Title: Gallus gallus ARL3, ADP-ribosylation factor-like protein 3

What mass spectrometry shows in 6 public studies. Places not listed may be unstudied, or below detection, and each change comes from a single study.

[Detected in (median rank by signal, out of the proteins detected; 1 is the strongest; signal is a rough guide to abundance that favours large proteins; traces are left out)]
- chondrogenic micromass culture: no. 920 of 5900 (1 study)
- brain: no. 950 of 6300 (1 study)
- midbrain: no. 1600 of 5800 (1 study)
- DT40 cells: no. 2800 of 5100 (2 studies, 2300 to 3200)
- liver: no. 3000 of 5300 (1 study)